valine--tRNA ligase (ValRS-m), Drosophila melanogaster

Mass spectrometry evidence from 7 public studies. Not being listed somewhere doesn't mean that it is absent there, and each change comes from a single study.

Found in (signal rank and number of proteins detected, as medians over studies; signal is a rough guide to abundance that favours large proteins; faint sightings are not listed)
testis | no. 470 of 5700 (1 study)
head | no. 3400 of 5300 (3 studies, 2700 to 3400)
prepupa | no. 4100 of 6900 (1 study)

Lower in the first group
fat body of third instar Drosophila melanogaster larvae; POLγ exonuclease-deficient mtDNA mutator vs tamas wild-type control: 1.6x (n=4)
indirect flight muscles of adult Drosophila melanogaster; salm knockdown vs wild type: 2.2x (n=2)